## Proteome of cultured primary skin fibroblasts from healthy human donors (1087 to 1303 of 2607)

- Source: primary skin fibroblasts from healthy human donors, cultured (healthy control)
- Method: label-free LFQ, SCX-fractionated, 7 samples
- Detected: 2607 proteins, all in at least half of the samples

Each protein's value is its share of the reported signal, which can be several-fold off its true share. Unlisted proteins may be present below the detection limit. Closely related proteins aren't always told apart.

rank	gene	protein	share (ppm)
1087	ECPAS	Proteasome adapter and scaffold protein ECM29	110
1088	TMEM165	Putative divalent cation/proton antiporter TMEM165	110
1089	RAB11FIP5	Rab11 family-interacting protein 5	110
1090	SEPTIN8	Septin-8	110
1091	DHX9	ATP-dependent RNA helicase A	110
1092	MYO1D	Unconventional myosin-Id	110
1093	LSS	Lanosterol synthase	110
1094	PFDN2	Prefoldin subunit 2	110
1095	DOCK5	Dedicator of cytokinesis protein 5	110
1096	SCAMP1	Secretory carrier-associated membrane protein 1	110
1097	EXOC4	Exocyst complex component 4	110
1098	SQSTM1	Sequestosome-1	110
1099	CCDC47	PAT complex subunit CCDC47	110
1100	EIF2AK2	Interferon-induced, double-stranded RNA-activated protein kinase	110
1101	EXOC2	Exocyst complex component 2	110
1102	STRN3	Striatin-3	110
1103	SRC	Proto-oncogene tyrosine-protein kinase Src	110
1104	GNAS	Guanine nucleotide-binding protein G(s) subunit alpha isoforms short	110
1105	PSMD12	26S proteasome non-ATPase regulatory subunit 12	110
1106	ADSL	Adenylosuccinate lyase	110
1107	PSMD7	26S proteasome non-ATPase regulatory subunit 7	110
1108	FUS	RNA-binding protein FUS	110
1109	ALYREF	THO complex subunit 4	110
1110	COPZ1	Coatomer subunit zeta-1	110
1111	NPTN	Neuroplastin	110
1112	ASL	Argininosuccinate lyase	110
1113	HNRNPA1	Heterogeneous nuclear ribonucleoprotein A1	110
1114	SEC11A	Signal peptidase complex catalytic subunit SEC11A	110
1115	TBCD	Tubulin-specific chaperone D	110
1116	PFAS	Phosphoribosylformylglycinamidine synthase	110
1117	ZRANB2	Zinc finger Ran-binding domain-containing protein 2	110
1118	MYO1E	Unconventional myosin-Ie	110
1119	PALM2AKAP2	PALM2-AKAP2 fusion protein	110
1120	L3HYPDH	Trans-3-hydroxy-L-proline dehydratase	110
1121	MRI1	Methylthioribose-1-phosphate isomerase	110
1122	HSPA2	Heat shock-related 70 kDa protein 2	110
1123	MAP4K4	Mitogen-activated protein kinase kinase kinase kinase 4	110
1124	PSMC5	26S proteasome regulatory subunit 8	110
1125	NLN	Neurolysin, mitochondrial	110
1126	GNA11	Guanine nucleotide-binding protein subunit alpha-11	110
1127	SFXN1	Sideroflexin-1	110
1128	CPT1A	Carnitine O-palmitoyltransferase 1, liver isoform	110
1129	AP3D1	AP-3 complex subunit delta-1	110
1130	MIA3	Transport and Golgi organization protein 1 homolog	110
1131	IGF2R	Cation-independent mannose-6-phosphate receptor	110
1132	CPQ	Carboxypeptidase Q	110
1133	TGM2	Protein-glutamine gamma-glutamyltransferase 2	110
1134	GFPT2	Glutamine--fructose-6-phosphate aminotransferase [isomerizing] 2	110
1135	SGCB	Beta-sarcoglycan	100
1136	DOCK7	Dedicator of cytokinesis protein 7	100
1137	SRP68	Signal recognition particle subunit SRP68	100
1138	GGH	Gamma-glutamyl hydrolase	100
1139	DDX6	Probable ATP-dependent RNA helicase DDX6	100
1140	TOMM22	Mitochondrial import receptor subunit TOM22 homolog	100
1141	HBS1L	HBS1-like protein	100
1142	PDAP1	28 kDa heat- and acid-stable phosphoprotein	100
1143	CDK5RAP3	CDK5 regulatory subunit-associated protein 3	100
1144	CERS2	Ceramide synthase 2	100
1145	SCYL1	N-terminal kinase-like protein	100
1146	G3BP2	Ras GTPase-activating protein-binding protein 2	100
1147	PKN2	Serine/threonine-protein kinase N2	100
1148	SRSF5	Serine/arginine-rich splicing factor 5	100
1149	PPM1F	Protein phosphatase 1F	100
1150	RANBP3	Ran-binding protein 3	100
1151	GMPS	GMP synthase [glutamine-hydrolyzing]	100
1152	RRAGA	Ras-related GTP-binding protein A	100
1153	GCC2	GRIP and coiled-coil domain-containing protein 2	100
1154	EPS15	Epidermal growth factor receptor substrate 15	100
1155	RPA1	Replication protein A 70 kDa DNA-binding subunit	100
1156	ATXN10	Ataxin-10	100
1157	LETM1	Mitochondrial proton/calcium exchanger protein	100
1158	CYFIP1	Cytoplasmic FMR1-interacting protein 1	100
1159	PSMB2	Proteasome subunit beta type-2	100
1160	ACAD9	Complex I assembly factor ACAD9, mitochondrial	100
1161	UBA7	Ubiquitin-like modifier-activating enzyme 7	100
1162	PLIN2	Perilipin-2	100
1163	RAB5B	Ras-related protein Rab-5B	100
1164	RWDD1	RWD domain-containing protein 1	100
1165	ANKRD18A/ANKRD18B	Ankyrin repeat domain-containing protein 18A	100
1166	PDCD4	Programmed cell death protein 4	100
1167	PITPNB	Phosphatidylinositol transfer protein beta isoform	100
1168	GOLGA2	Golgin subfamily A member 2	100
1169	PITRM1	Presequence protease, mitochondrial	100
1170	ACOT7	Cytosolic acyl coenzyme A thioester hydrolase	100
1171	NOTCH2	Neurogenic locus notch homolog protein 2	99
1172	ARFIP1	Arfaptin-1	99
1173	STING1	Stimulator of interferon genes protein	99
1174	TTLL12	Tubulin--tyrosine ligase-like protein 12	99
1175	NAA15	N-alpha-acetyltransferase 15, NatA auxiliary subunit	99
1176	PCNP	PEST proteolytic signal-containing nuclear protein	98
1177	CHMP4B	Charged multivesicular body protein 4b	98
1178	PHLDB1	Pleckstrin homology-like domain family B member 1	98
1179	PPFIBP1	Liprin-beta-1	98
1180	ANP32A	Acidic leucine-rich nuclear phosphoprotein 32 family member A	98
1181	CKAP5	Cytoskeleton-associated protein 5	98
1182	DFFA	DNA fragmentation factor subunit alpha	98
1183	LEMD3	Inner nuclear membrane protein Man1	98
1184	RBPMS	RNA-binding protein with multiple splicing	98
1185	RDX	Radixin	98
1186	TRIP6	Thyroid receptor-interacting protein 6	98
1187	PPM1G	Protein phosphatase 1G	97
1188	PTGR1	Prostaglandin reductase 1	97
1189	COG1	Conserved oligomeric Golgi complex subunit 1	97
1190	PLPP3	Phospholipid phosphatase 3	97
1191	SFPQ	Splicing factor, proline- and glutamine-rich	97
1192	TOR1AIP2	Torsin-1A-interacting protein 2	97
1193	ANKFY1	Rabankyrin-5	97
1194	PPP1R18	Phostensin	96
1195	APOL2	Apolipoprotein L2	96
1196	MICAL1	[F-actin]-monooxygenase MICAL1	96
1197	COPS4	COP9 signalosome complex subunit 4	96
1198	CTBP2	C-terminal-binding protein 2	96
1199	DENR	Density-regulated protein	96
1200	ROCK2	Rho-associated protein kinase 2	95
1201	TSFM	Elongation factor Ts, mitochondrial	95
1202	PPP1CA	Serine/threonine-protein phosphatase PP1-alpha catalytic subunit	95
1203	ECI2	Enoyl-CoA delta isomerase 2	95
1204	GALM	Galactose mutarotase	95
1205	PDCD5	Programmed cell death protein 5	94
1206	SUCLA2	Succinate--CoA ligase [ADP-forming] subunit beta, mitochondrial	94
1207	ACAT2	Acetyl-CoA acetyltransferase, cytosolic	94
1208	SERPINB8	Serpin B8	94
1209	YTHDF3	YTH domain-containing family protein 3	94
1210	TGFBI	Transforming growth factor-beta-induced protein ig-h3	94
1211	GNL1	Guanine nucleotide-binding protein-like 1	94
1212	FAM114A2	Protein FAM114A2	94
1213	GLIPR2	Golgi-associated plant pathogenesis-related protein 1	94
1214	UBLCP1	Ubiquitin-like domain-containing CTD phosphatase 1	94
1215	BPNT1	3'(2'),5'-bisphosphate nucleotidase 1	94
1216	TNC	Tenascin	94
1217	CUL3	Cullin-3	93
1218	PPP1CB	Serine/threonine-protein phosphatase PP1-beta catalytic subunit	93
1219	AP2A2	AP-2 complex subunit alpha-2	93
1220	SEC16A	Protein transport protein Sec16A	93
1221	GPS1	COP9 signalosome complex subunit 1	93
1222	GPD2	Glycerol-3-phosphate dehydrogenase, mitochondrial	93
1223	TCIRG1	V-type proton ATPase 116 kDa subunit a 3	93
1224	HOOK3	Protein Hook homolog 3	93
1225	COPS3	COP9 signalosome complex subunit 3	92
1226	BCL2L13	Bcl-2-like protein 13	92
1227	COPS2	COP9 signalosome complex subunit 2	92
1228	UQCRFS1/UQCRFS1P1	Cytochrome b-c1 complex subunit Rieske, mitochondrial	92
1229	KPNA3	Importin subunit alpha-4	92
1230	OSBPL8	Oxysterol-binding protein-related protein 8	92
1231	LAMTOR1	Ragulator complex protein LAMTOR1	92
1232	ADSS2	Adenylosuccinate synthetase isozyme 2	91
1233	PRKCA	Protein kinase C alpha type	91
1234	MAP1S	Microtubule-associated protein 1S	91
1235	GRWD1	Glutamate-rich WD repeat-containing protein 1	91
1236	KPNA2	Importin subunit alpha-1	91
1237	NUP62	Nuclear pore glycoprotein p62	91
1238	TECR	Very-long-chain enoyl-CoA reductase	90
1239	YTHDF2	YTH domain-containing family protein 2	90
1240	HMOX1	Heme oxygenase 1	90
1241	MAP4K5	Mitogen-activated protein kinase kinase kinase kinase 5	90
1242	DCXR	L-xylulose reductase	90
1243	ALDH4A1	Delta-1-pyrroline-5-carboxylate dehydrogenase, mitochondrial	90
1244	TRAM1	Translocating chain-associated membrane protein 1	90
1245	EDC4	Enhancer of mRNA-decapping protein 4	90
1246	PON2	Serum paraoxonase/arylesterase 2	90
1247	ACSL4	Long-chain-fatty-acid--CoA ligase 4	90
1248	CSNK2A1/CSNK2A3	Casein kinase II subunit alpha	89
1249	THOP1	Thimet oligopeptidase	89
1250	EHBP1	EH domain-binding protein 1	89
1251	GBP1	Guanylate-binding protein 1	89
1252	PSIP1	PC4 and SFRS1-interacting protein	89
1253	MCM3	DNA replication licensing factor MCM3	89
1254	SRP14	Signal recognition particle 14 kDa protein	89
1255	AAK1	AP2-associated protein kinase 1	89
1256	EIF3E	Eukaryotic translation initiation factor 3 subunit E	89
1257	SHPK	Sedoheptulokinase	88
1258	DRG2	Developmentally-regulated GTP-binding protein 2	88
1259	CZIB	CXXC motif containing zinc binding protein	88
1260	TCOF1	Treacle protein	88
1261	ACACA	Acetyl-CoA carboxylase 1	88
1262	STX12	Syntaxin-12	88
1263	SLIRP	SRA stem-loop-interacting RNA-binding protein, mitochondrial	87
1264	RHOT2	Mitochondrial Rho GTPase 2	87
1265	AK5	Adenylate kinase isoenzyme 5	87
1266	H1-10	Histone H1.10	87
1267	ILVBL	2-hydroxyacyl-CoA lyase 2	87
1268	UFL1	E3 UFM1-protein ligase 1	87
1269	VCPIP1	Deubiquitinating protein VCPIP1	87
1270	AKR1A1	Aldo-keto reductase family 1 member A1	87
1271	PDLIM2	PDZ and LIM domain protein 2	87
1272	SYNPO2	Synaptopodin-2	87
1273	ASMTL	Probable bifunctional dTTP/UTP pyrophosphatase/methyltransferase protein	86
1274	SUMO1/SUMO1P1	Small ubiquitin-related modifier 1	86
1275	RP2	Protein XRP2	86
1276	PLCB3	1-phosphatidylinositol 4,5-bisphosphate phosphodiesterase beta-3	86
1277	MCM5	DNA replication licensing factor MCM5	86
1278	ATP2B1	Plasma membrane calcium-transporting ATPase 1	86
1279	SEC23IP	SEC23-interacting protein	86
1280	MYO6	Unconventional myosin-VI	86
1281	PRRC2C	Protein PRRC2C	86
1282	PPP6R1	Serine/threonine-protein phosphatase 6 regulatory subunit 1	86
1283	GALNT2	Polypeptide N-acetylgalactosaminyltransferase 2	86
1284	DST	Dystonin	85
1285	MAP2K3	Dual specificity mitogen-activated protein kinase kinase 3	85
1286	MFSD10	Major facilitator superfamily domain-containing protein 10	85
1287	MCM7	DNA replication licensing factor MCM7	85
1288	COMT	Catechol O-methyltransferase	85
1289	BAG3	BAG family molecular chaperone regulator 3	85
1290	WDR13	WD repeat-containing protein 13	85
1291	RFTN1	Raftlin	85
1292	SRRM1	Serine/arginine repetitive matrix protein 1	85
1293	KPNA4	Importin subunit alpha-3	85
1294	ATXN2	Ataxin-2	85
1295	CRAT	Carnitine O-acetyltransferase	85
1296	SYAP1	Synapse-associated protein 1	84
1297	NEMF	Ribosome quality control complex subunit NEMF	84
1298	GPN1	GPN-loop GTPase 1	84
1299	MAP3K20	Mitogen-activated protein kinase kinase kinase 20	84
1300	OPTN	Optineurin	84
1301	ADAM10	Disintegrin and metalloproteinase domain-containing protein 10	84
1302	TSN	Translin	84
1303	OPA1	Dynamin-like GTPase OPA1, mitochondrial	84